Uncharacterized protein T19C3.4 (T19C3.4) in Caenorhabditis elegans [Q10010]

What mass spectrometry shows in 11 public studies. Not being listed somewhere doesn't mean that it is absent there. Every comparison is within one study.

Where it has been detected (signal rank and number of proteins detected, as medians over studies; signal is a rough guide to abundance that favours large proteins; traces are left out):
whole organism [no. 2500 of 5300 (1 study)]
young adult [no. 2600 of 5400 (1 study)]
L4 larva [no. 2900 of 6000 (1 study)]
whole animal [no. 2900 of 5500 (2 studies, 2600 to 3300)]
whole body [no. 3100 of 5300 (4 studies, 2400 to 3500)]

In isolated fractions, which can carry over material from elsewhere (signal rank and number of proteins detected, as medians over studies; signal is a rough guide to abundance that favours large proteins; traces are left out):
L4 larva, mitochondria [no. 1700 of 5900 (1 study)]

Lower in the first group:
whole adult C. elegans worms | day 5 vs day 1 of adulthood, wild type | 2x (n=4)
whole adult C. elegans worms | day 15 vs day 1 of adulthood, wild type | 3.3x (n=4)

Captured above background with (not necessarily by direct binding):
streptavidin pull-downs of biotinylated proteins from whole Caenorhabditis elegans animals | DAF-16::TurboID pull-down vs control line pull-down, wild-type background | quantified only in DAF-16 wild type (n=3)
streptavidin pull-downs of biotinylated proteins from whole L4/young adult Caenorhabditis elegans MP3 strain | SUTU-7::TurboID pull-down vs SEC-61.B TurboID control | 2.6x (n=3)
streptavidin pull-downs of biotinylated proteins from whole L4/young adult Caenorhabditis elegans MP3 strain | SUTU-7::TurboID pull-down in maco-1 mutant vs SEC-61.B TurboID control | 2.9x (n=3)